Title: PP_1091 (Leucyl-tRNA synthetase), Pseudomonas putida

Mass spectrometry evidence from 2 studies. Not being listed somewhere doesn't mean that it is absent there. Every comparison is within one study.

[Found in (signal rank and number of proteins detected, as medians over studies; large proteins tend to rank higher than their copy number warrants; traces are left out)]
  cultured cells | #1500 of 2900 (2 studies, 1100 to 1900)

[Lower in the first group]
  0.5 uM PQQ vs DMSO, start-phase culture — Pseudomonas putida KT2440 cells — 3.6-fold (n=4)
  50 uM PQQ vs DMSO, start-phase culture — Pseudomonas putida KT2440 cells — 17-fold (n=4)